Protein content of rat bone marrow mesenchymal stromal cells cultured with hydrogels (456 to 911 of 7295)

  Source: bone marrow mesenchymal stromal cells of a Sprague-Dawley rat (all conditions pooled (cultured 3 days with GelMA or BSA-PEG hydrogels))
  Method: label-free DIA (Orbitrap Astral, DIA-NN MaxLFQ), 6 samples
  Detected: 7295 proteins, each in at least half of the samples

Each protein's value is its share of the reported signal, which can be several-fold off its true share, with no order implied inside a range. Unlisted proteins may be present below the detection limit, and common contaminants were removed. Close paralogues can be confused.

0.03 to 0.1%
Gene name	Description
AABR07051831.1	Voltage-dependent anion-selective channel protein 2
AABR07058366.1	Peptidyl-cysteine S-nitrosylase GAPDH
AC121209.1	Large ribosomal subunit protein eL21
Acat1	Acetyl-CoA acetyltransferase, mitochondrial
Actr3	Actin-related protein 3
Actr3b	Actin related protein 3B
Agfg1	Arf-GAP domain and FG repeat-containing protein 1
Ak3	GTP:AMP phosphotransferase AK3, mitochondrial
Akr1a1	Aldo-keto reductase family 1 member A1
Akr1b1	Aldo-keto reductase family 1 member B1
Aldh18a1	Delta-1-pyrroline-5-carboxylate synthase
Aldoc	Fructose-bisphosphate aldolase C
Anp32b	Acidic leucine-rich nuclear phosphoprotein 32 family member B
Ap2a2	AP-2 complex subunit alpha-2
Ap2b1	AP-2 complex subunit beta
Ap2m1	AP-2 complex subunit mu
Ap2s1	AP-2 complex subunit sigma
Arf5	ADP-ribosylation factor 5
Arl8b	ADP-ribosylation factor-like protein 8B
Arpc1b	Actin-related protein 2/3 complex subunit 1B
Arpc2	Actin-related protein 2/3 complex subunit 2
Asah1	Acid ceramidase
Atp5me	ATP synthase F(0) complex subunit e, mitochondrial
Atp5pf	ATP synthase peripheral stalk subunit F6, mitochondrial
Atp6v0a1	V-type proton ATPase 116 kDa subunit a 1
Banf1	Barrier-to-autointegration factor
C1qbp	Complement component 1 Q subcomponent-binding protein, mitochondrial
Cap1	Adenylyl cyclase-associated protein 1
Capn2	Calpain-2 catalytic subunit
Capns1	Calpain small subunit 1
Caprin1	Caprin-1
Capza1	F-actin-capping protein subunit alpha-1
Cct2	T-complex protein 1 subunit beta
Cct3	T-complex protein 1 subunit gamma
Cct6a	T-complex protein 1 subunit zeta
Cct8	T-complex protein 1 subunit theta
Cd9	CD9 antigen
Cdc42	Cell division control protein 42 homolog
Cdh13	Cadherin 13
Chchd6	MICOS complex subunit Mic25
Clic4	Chloride intracellular channel protein
Clta	Clathrin light chain A
Cnn1	Calponin
Cnot8	poly(A)-specific ribonuclease
Cnpy2	Canopy FGF signaling regulator 2
Col12a1	Collagen type XII alpha 1 chain
Col2a1	Collagen alpha-1(II) chain
Col3a1	Collagen alpha-1(III) chain
Col6a1	Collagen type VI alpha 1 chain
Coro1c	Coronin
Cox4i1	Cytochrome c oxidase subunit 4 isoform 1, mitochondrial
Cox6b1	Cytochrome c oxidase subunit
Cpsf6	Cleavage and polyadenylation specificity factor subunit 6
Dbi	Acyl-CoA-binding protein
Ddx39b	Spliceosome RNA helicase Ddx39b
Ddx3x	RNA helicase
Ddx5	Probable ATP-dependent RNA helicase DDX5
Dlat	Dihydrolipoyllysine-residue acetyltransferase component of pyruvate dehydrogenase complex, mitochondrial
Dlst	Dihydrolipoyllysine-residue succinyltransferase component of 2-oxoglutarate dehydrogenase complex, mitochondrial
Dynll1	Dynein light chain 1, cytoplasmic
Eci1	Enoyl-CoA delta isomerase 1, mitochondrial
Eef1d	Elongation factor 1-delta
Eif2s1	Eukaryotic translation initiation factor 2 subunit 1
Eif2s2	Eukaryotic translation initiation factor 2 subunit 2
Eif2s3	Eukaryotic translation initiation factor 2 subunit 3, X-linked
Elavl1	ELAV-like protein 1
ENSRNOG00000066469	Y-box-binding protein 1
ENSRNOG00000068788	Pyruvate kinase
ENSRNOG00000069815	RRM domain-containing protein
Epb41l2	Erythrocyte membrane protein band 4.1-like 2
Eppk1	Epiplakin 1
Etfb	Electron transfer flavoprotein subunit beta
Fabp5	Fatty acid-binding protein 5
Fat1	FAT atypical cadherin 1
Fau	Similar to Finkel-Biskis-Reilly murine sarcoma virusubiquitously expressed
Fbn2	Fibrillin 2
Fuca1	Tissue alpha-L-fucosidase
G6pdx	Glucose-6-phosphate 1-dehydrogenase
Gdi1	Rab GDP dissociation inhibitor alpha
Gls	glutaminase
Gnai3	Guanine nucleotide-binding protein G(i) subunit alpha-3
Gnb2	G protein subunit beta 2
Gng12	Guanine nucleotide-binding protein subunit gamma
Gorasp2	Golgi reassembly stacking protein 2
Got2-ps6	Aspartate aminotransferase
Gstm2	Glutathione S-transferase Mu 2
Gstm3	Glutathione S-transferase
H1-0	Histone H1.0
H2az1	Histone H2A.Z
Hint2	Histidine triad nucleotide binding protein 2
Hnrnpdl	Heterogeneous nuclear ribonucleoprotein D-like
Hnrnpk	Heterogeneous nuclear ribonucleoprotein K
Hnrnpl	Heterogeneous nuclear ribonucleoprotein L
Hnrnpr	Heterogeneous nuclear ribonucleoprotein R
Hsd17b10	Hydroxysteroid (17-beta) dehydrogenase 10
Hyou1	Hypoxia up-regulated protein 1
Idh3a	Isocitrate dehydrogenase [NAD] subunit alpha, mitochondrial
ifitm3	Interferon-induced transmembrane protein 3
Immt	MICOS complex subunit MIC60
Iqgap1	IQ motif containing GTPase activating protein 1
Irak3	Interleukin-1 receptor-associated kinase 3
Ivd	Isovaleryl-CoA dehydrogenase, mitochondrial
Kctd12	Potassium channel tetramerization domain containing 12
Kpnb1	Karyopherin subunit beta 1
Lamtor3	Ragulator complex protein LAMTOR3
Ldha	L-lactate dehydrogenase A chain
Lman1	Lectin, mannose-binding, 1
Lman2	Lectin, mannose-binding 2
Lmnb1	Lamin B1
LOC100361008	Cytochrome c oxidase subunit 5A, mitochondrial
Lonp1	Lon protease homolog, mitochondrial
Ltbp2	Latent transforming growth factor beta binding protein 2
Mt-co2	Cytochrome c oxidase subunit 2
Myo1d	Unconventional myosin-Id
Myof	Myoferlin
Naca	Nascent polypeptide associated complex subunit alpha
Ndufa4	Ndufa4 protein
Ndufv2	NADH dehydrogenase [ubiquinone] flavoprotein 2, mitochondrial
Npepl1	Aminopeptidase-like 1
Ogdh	2-oxoglutarate dehydrogenase complex component E1
Ostc	Oligosaccharyltransferase complex subunit OSTC
P4ha1	Prolyl 4-hydroxylase subunit alpha-1
Palld	Palladin-like 1
Park7	Parkinson disease protein 7 homolog
Parp9	Poly (ADP-ribose) polymerase family, member 9
Pawr	Pro-apoptotic WT1 regulator
Pc	Pyruvate carboxylase, mitochondrial
Pcbp1	Poly(rC) binding protein 1
Pcolce	Procollagen C-endopeptidase enhancer 1
Pdhb	Pyruvate dehydrogenase E1 component subunit beta, mitochondrial
Pdia4	Protein disulfide-isomerase
Pdlim7	PDZ and LIM domain protein 7
Pebp1	Phosphatidylethanolamine binding protein 1
Penk	Proenkephalin-A
Pgrmc1	Membrane-associated progesterone receptor component 1
Pgrmc2	Membrane-associated progesterone receptor component 2
Pkn3	Set nuclear proto-oncogene
Plod3	Multifunctional procollagen lysine hydroxylase and glycosyltransferase LH3
Plpp1	Phospholipid phosphatase 1
Pnp	Purine nucleoside phosphorylase
Ppic	Peptidyl-prolyl cis-trans isomerase
Ppp1ca	Serine/threonine-protein phosphatase PP1-alpha catalytic subunit
Ppp1cb	Serine/threonine-protein phosphatase PP1-beta catalytic subunit
Ppp2r1a	Protein phosphatase 2 scaffold subunit A alpha
Psmb4	Proteasome subunit beta type-4
Psmc3	26S proteasome regulatory subunit 6A
Ptges3	Prostaglandin E synthase 3
Ptgfrn	Prostaglandin F2 receptor negative regulator
Pygb	Glycogen phosphorylase, brain form
Rab11b	Ras-related protein Rab-11B
Rab2a	Ras-related protein Rab-2A
Rab5c	small monomeric GTPase
Rab8b	Ras-related protein Rab-8B
Ralgapa2	Ral GTPase-activating protein subunit alpha-2
Rars1	Arginine--tRNA ligase, cytoplasmic
Rbm3	RNA-binding protein 3
Rbmx	RNA-binding motif protein, X chromosome
Reep5	Receptor expression-enhancing protein 5
Rftn1	Raftlin lipid raft linker 1
Rnh1	Ribonuclease inhibitor
Rpl13	Large ribosomal subunit protein eL13
Rpl15	Large ribosomal subunit protein eL15
Rpl24	Large ribosomal subunit protein eL24
Rpl30	Large ribosomal subunit protein eL30
Rpl36a	Large ribosomal subunit protein eL42
Rpl36l7	Large ribosomal subunit protein eL36
Rpl37a	Large ribosomal subunit protein eL43
Rpl7a	Large ribosomal subunit protein eL8
Rpl9	Large ribosomal subunit protein uL6
Rpn2	Dolichyl-diphosphooligosaccharide--protein glycosyltransferase subunit 2
Rps15a	Small ribosomal subunit protein uS8
Rps16	Small ribosomal subunit protein uS9
Rps17	Small ribosomal subunit protein eS17
Rps18l2	Small ribosomal subunit protein uS13
Rps2-ps42	Small ribosomal subunit protein uS5
Rps23	Small ribosomal subunit protein uS12
Rps24l2	40S ribosomal protein S24
Rps27a-ps28	Ubiquitin carboxyl extension protein 80
Rps5	Ribosomal protein S5
Rpsa-ps4	40S ribosomal protein SA
Rras	Ras-related protein R-Ras
Rtn4	Reticulon-4
Sar1b	Small COPII coat GTPase SAR1B
Scp2	Sterol carrier protein 2
Sdha	Succinate dehydrogenase [ubiquinone] flavoprotein subunit, mitochondrial
Sdhb	Succinate dehydrogenase [ubiquinone] iron-sulfur subunit, mitochondrial
Sec22b	Vesicle-trafficking protein SEC22b
Sec31a	Protein transport protein Sec31A
Sec61a2	SEC61 translocon subunit alpha 2
Septin2	Septin
Serbp1	SERPINE1 mRNA-binding protein 1
Sfpq	Splicing factor proline and glutamine rich
Sfxn3	Sideroflexin-3
Shmt2	Serine hydroxymethyltransferase
Snrpd3	Small nuclear ribonucleoprotein Sm D3
Snrpe	Small nuclear ribonucleoprotein E
Snu13	NHP2-like protein 1
Sptbn1	Spectrin beta chain
Srsf1	Serine/arginine-rich splicing factor 1
Srsf3	Serine and arginine rich splicing factor 3
Srsf6	Serine/arginine-rich splicing factor 6
Srsf7	Serine and arginine rich splicing factor 7
Stt3a	Dolichyl-diphosphooligosaccharide--protein glycosyltransferase subunit STT3A
Stt3b	dolichyl-diphosphooligosaccharide--protein glycotransferase
Sucla2	Succinate--CoA ligase
Suclg1	Succinate--CoA ligase [ADP/GDP-forming] subunit alpha, mitochondrial
Taf3	ATP synthase subunit gamma, mitochondrial
Tardbp	TAR DNA-binding protein 43
Tm9sf3	Transmembrane 9 superfamily member
Tmem131	Transmembrane protein 131
Tmem43	Transmembrane protein 43
Tmsb4x	Thymosin beta-4
Tpm2	Tropomyosin beta chain
Trap1	Heat shock protein 75 kDa, mitochondrial
Tubb2a	Tubulin beta-2A chain
Tufm	Elongation factor Tu, mitochondrial
Ube2n	Ubiquitin-conjugating enzyme E2 N
Uqcrb	Cytochrome b-c1 complex subunit 7
Uqcrc1	Cytochrome b-c1 complex subunit 1, mitochondrial
Uxs1	UDP-glucuronic acid decarboxylase 1
Vapb	Vesicle-associated membrane protein-associated protein B
Vdac3	Voltage-dependent anion-selective channel protein 3
Vps13c	Vacuolar protein sorting 13 homolog C
Washc4	WASH complex subunit 4
Ybx1	Y-box-binding protein 1
Ybx2	Y box binding protein 2
Ybx3	Y-box-binding protein 3
Ywhah	14-3-3 protein eta
Ywhaq	14-3-3 protein theta

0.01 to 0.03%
Gene	Protein
AABR07021736.1	Cytochrome c oxidase subunit 6C
AABR07026048.1	Large ribosomal subunit protein uL6
Abcc3	ATP-binding cassette sub-family C member 3
Abracl	Costars family protein ABRACL
Acaa1a	3-ketoacyl-CoA thiolase A, peroxisomal
Acad10	Aldehyde dehydrogenase 2 family member
Acadsb	Short/branched chain specific acyl-CoA dehydrogenase, mitochondrial
Acp2	Lysosomal acid phosphatase
Actr1a	Alpha-centractin
Actr3	Actin-related protein 3
Ak1	Adenylate kinase isoenzyme 1
Ak2	Adenylate kinase 2, mitochondrial
Ak3	GTP:AMP phosphotransferase AK3, mitochondrial
Aldh6a1	Methylmalonate-semialdehyde/malonate-semialdehyde dehydrogenase [acylating], mitochondrial
Aldh9a1	4-trimethylaminobutyraldehyde dehydrogenase
Alyref	Aly/REF export factor
Anp32a	Acidic leucine-rich nuclear phosphoprotein 32 family member A
Ap2b1-ps1	AP complex subunit beta
Arcn1	Coatomer subunit delta
Arpc3	Actin-related protein 2/3 complex subunit 3
Arpc5	Actin-related protein 2/3 complex subunit 5
Asph	Aspartate-beta-hydroxylase
Atp1b3	Sodium/potassium-transporting ATPase subunit beta-3
Atp5f1e	ATP synthase F(1) complex subunit epsilon, mitochondrial
Atp5pb	ATP synthase peripheral stalk subunit b, mitochondrial
Atp5pd	ATP synthase subunit d, mitochondrial
Atp6v1a	H(+)-transporting two-sector ATPase
Atp6v1b2	V-type proton ATPase subunit B, brain isoform
Bsg	Basigin
Capg	Macrophage-capping protein
Cct4	T-complex protein 1 subunit delta
Cct6b	Chaperonin containing TCP1 subunit 6B
Cct7	T-complex protein 1 subunit eta
Cd47	Cd47 molecule
Cd59	CD59 glycoprotein
Clic1	Chloride intracellular channel protein 1
Cltb	Clathrin light chain B
Cmpk1	UMP-CMP kinase
Col11a1	Collagen alpha-1(XI) chain
Colgalt1	procollagen galactosyltransferase
Coro1b	Coronin
Cox7a2	Cytochrome c oxidase subunit 7A2, mitochondrial
Crtap	Cartilage associated protein
Cstb	Cystatin-B
Ctbs	Di-N-acetylchitobiase
Ctsl	Procathepsin L
Cttn	Cortactin
Cyb5r1	NADH-cytochrome b5 reductase 1
Dbn1	Drebrin
Dbt	Dihydrolipoamide acetyltransferase component of pyruvate dehydrogenase complex
Ddah1	N(G),N(G)-dimethylarginine dimethylaminohydrolase 1
Ddx1	ATP-dependent RNA helicase DDX1
Ddx3	DEAD-box helicase 3, Y-linked
Ddx3y	RNA helicase
Dus3l	tRNA-dihydrouridine(47) synthase [NAD(P)(+)]-like
Dync1li1	Cytoplasmic dynein 1 light intermediate chain 1
Eif4a1-ps8	Eukaryotic initiation factor 4A-I
Emd	Emerin
Enpp1	Ectonucleotide pyrophosphatase/phosphodiesterase family member 1
ENSRNOG00000065543	Histidine kinase/HSP90-like ATPase domain-containing protein
ENSRNOG00000069396	Voltage-dependent anion-selective channel protein 1
Eprs1	Glutamyl-prolyl-tRNA synthetase 1
Fbl	rRNA 2'-O-methyltransferase fibrillarin
G3bp1	G3BP stress granule assembly factor 1
G3bp2	G3BP stress granule assembly factor 2
Gars1	Glycine--tRNA ligase
Gla	Alpha-galactosidase
Glg1	Golgi apparatus protein 1
Gnb2	Guanine nucleotide-binding protein G(I)/G(S)/G(T) subunit beta-2
Gng5	Guanine nucleotide-binding protein G(I)/G(S)/G(O) subunit gamma-5
Gpc1	Glypican-1
Gpi	Glucose-6-phosphate isomerase
Gpx7	Glutathione peroxidase
Gsta6	Glutathione S-transferase A6
Gstm1	Glutathione S-transferase Mu 1
Gstp1	Glutathione S-transferase P
Hibadh	3-hydroxyisobutyrate dehydrogenase, mitochondrial
Hk2	Hexokinase-2
Hspa4	Heat shock 70 kDa protein 4
Idh1	Isocitrate dehydrogenase [NADP] cytoplasmic
Igfbp7	Insulin-like growth factor binding protein 7
Il1rn	Interleukin-1
Ilvbl	2-hydroxyacyl-CoA lyase 2
Iqgap2	IQ motif containing GTPase activating protein 2
Itgav	Integrin subunit alpha V
Khdrbs1	KH domain-containing, RNA-binding, signal transduction-associated protein 1
Khsrp	Far upstream element-binding protein 2
Lcp1	Lymphocyte cytosolic protein 1
LOC100365839	Small ribosomal subunit protein eS1
Lox	Protein-lysine 6-oxidase
Loxl1	Lysyl oxidase-like 1
Lpp	Lipoma-preferred partner homolog
Lss	Lanosterol synthase
Lta4h	Leukotriene A-4 hydrolase
Macroh2a1	Core histone macro-H2A.1
Matr3	Matrin 3
Mbnl2	Muscleblind-like splicing regulator 2
Mgst2	Microsomal glutathione S-transferase 2
Micos13	MICOS complex subunit MIC13
Mlec	Malectin
Mme	Neprilysin
Mprip	Myosin phosphatase Rho interacting protein
Mrc2	C-type mannose receptor 2
Mt1	Metallothionein-1
Naga	Alpha-N-acetylgalactosaminidase
Nans	N-acetylneuraminate synthase
Nap1l1	Nucleosome assembly protein 1-like 1
Nars1	Asparagine--tRNA ligase, cytoplasmic
Ncam1	Neural cell adhesion molecule 1
Ndufa9	NADH dehydrogenase [ubiquinone] 1 alpha subcomplex subunit 9, mitochondrial
Ndufab1	Acyl carrier protein
Ndufs2	NADH dehydrogenase [ubiquinone] iron-sulfur protein 2, mitochondrial
Ndufs4	NADH dehydrogenase [ubiquinone] iron-sulfur protein 4, mitochondrial
Nedd4	E3 ubiquitin-protein ligase
Neu1	Sialidase-1
Nol10	Nucleolar protein 10
Npr3	Atrial natriuretic peptide receptor 3
Nsfl1c	NSFL1 cofactor p47
Oxct1	Succinyl-CoA:3-ketoacid coenzyme A transferase 1, mitochondrial
P3h1	Prolyl 3-hydroxylase 1
Pabpc1	Polyadenylate-binding protein 1
Pabpc2	Poly(A) binding protein, cytoplasmic 2
Pabpc6	Polyadenylate-binding protein
Pafah1b2	Platelet-activating factor acetylhydrolase IB subunit alpha2
Pcbp2	Pcbp2 protein
Pcca	Propionyl-CoA carboxylase alpha chain, mitochondrial
Pcyox1	Prenylcysteine oxidase 1
Pdha1	Pyruvate dehydrogenase E1 component subunit alpha
Pdlim4	PDZ and LIM domain protein 4
Pgd	6-phosphogluconate dehydrogenase, decarboxylating
Pgls	6-phosphogluconolactonase
Phb2	Prohibitin-2
Plbd2	Putative phospholipase B-like 2
Plod1	Procollagen-lysine,2-oxoglutarate 5-dioxygenase 1
Plp2	Proteolipid protein 2
Ppl	Periplakin
Prdx4	Peroxiredoxin-4
Prkar1a	cAMP-dependent protein kinase type I-alpha regulatory subunit
Prpf19	Pre-mRNA-processing factor 19
Psma3	Proteasome subunit alpha type-3
Psma4	Proteasome subunit alpha type-4
Psma5	Proteasome subunit alpha type
Psma5	Proteasome subunit alpha type
Psma6	Proteasome subunit alpha type-6
Psmb1	Proteasome subunit beta
Psmb7	Proteasome subunit beta type-7
Rab10	Ras-related protein Rab-10
Rab11b	RAB11B, member RAS oncogene family
Rab14	Ras-related protein Rab-14
Rab6a	Ras-related protein Rab-6A
Rab6b	RAB6B, member RAS oncogene family
Rabggta	Geranylgeranyl transferase type-2 subunit alpha
Rbmxrtl	RNA-binding motif protein, X chromosome retrogene-like
Rcn2	Reticulocalbin-2
Rdx	Radixin
Rexo2	Oligoribonuclease, mitochondrial
Rhoa	Transforming protein RhoA
Rhog	Ras homolog family member G
Rpl10	Large ribosomal subunit protein uL16
Rpl10l1	Ribosomal protein L10-like
Rpl14	Large ribosomal subunit protein eL14
Rpl21	Large ribosomal subunit protein eL21
Rpl28	Large ribosomal subunit protein eL28
Rpl28l3	Large ribosomal subunit protein eL28
Rpl31	Large ribosomal subunit protein eL31
Rpl32	Large ribosomal subunit protein eL32
Rpl32l3	Ribosomal protein L32, pseudogene 1
Rpl38	Large ribosomal subunit protein eL38
Rps12	40S ribosomal protein S12
Rps24	Small ribosomal subunit protein eS24
Rps27	Small ribosomal subunit protein eS27
Rsu1	Ras suppressor protein 1
Rtcb	RNA-splicing ligase RtcB homolog
Rtn3	Reticulon
Sar1a	GTP-binding protein SAR1a
Sec13	Protein SEC13 homolog
Sec23a	Protein transport protein SEC23
Sec61a1	Protein transport protein Sec61 subunit alpha isoform 1
Sec61b	Protein transport protein Sec61 subunit beta
Septin6	Septin
Septin9	Septin 9
Serpine1	Plasminogen activator inhibitor 1
Setl2	Similar to Set beta isoform
Sfxn1	Sideroflexin-1
Slc25a20	Mitochondrial carnitine/acylcarnitine carrier protein
Slc25a24	Solute carrier family 25 member 24
Slc3a2	Amino acid transporter heavy chain SLC3A2
Smu1	WD40 repeat-containing protein SMU1
Snrnp200	U5 small nuclear ribonucleoprotein 200 kDa helicase
Snrnp70	U1 small nuclear ribonucleoprotein 70 kDa
Snrpg	Small nuclear ribonucleoprotein G
Snrpn	Small nuclear ribonucleoprotein-associated protein N
Snx3	Sorting nexin-3
Spcs2	Signal peptidase complex subunit 2
Srsf2	Serine/arginine-rich splicing factor 2
Syncrip	Synaptotagmin binding, cytoplasmic RNA interacting protein
Sypl1	Synaptophysin-like 1
Tbca	Tubulin-specific chaperone A
Tcp1	T-complex protein 1 subunit alpha
Tecr	Very-long-chain enoyl-CoA reductase
Tfg	Trafficking from ER to golgi regulator
Thrap3	Thyroid hormone receptor-associated protein 3
Tkt	Transketolase
Tln2	Talin 2
Tmed4	Transmembrane p24 trafficking protein 4
Tmed7	Transmembrane emp24 domain-containing protein 7
Tmem119	Transmembrane protein 119
Tmod3	Tropomodulin 3
Tmx1	Thioredoxin-related transmembrane protein 1
Tnks	Poly [ADP-ribose] polymerase
Tnn	Tenascin N
Tpp2	Tripeptidyl-peptidase 2
Tpt1	Translationally-controlled tumor protein
Tpt1l3	Translationally-controlled tumor protein
Tra2b	Transformer-2 protein homolog beta
Tsnax	Translin-associated protein X
Tubb6	Tubulin beta chain
Txnl1	Thioredoxin-like protein 1
U2af2	Splicing factor U2AF subunit
Ugdh	UDP-glucose 6-dehydrogenase
Uqcrc2	Cytochrome b-c1 complex subunit 2, mitochondrial
Uqcrfs1	Cytochrome b-c1 complex subunit Rieske, mitochondrial
Vkorc1	Vitamin K epoxide reductase complex subunit 1
Vps29	Vacuolar protein sorting-associated protein 29
Vwa1	von Willebrand factor A domain-containing protein 1
Ywhab	14-3-3 protein beta/alpha
Zfhx3	Zinc finger homeobox 3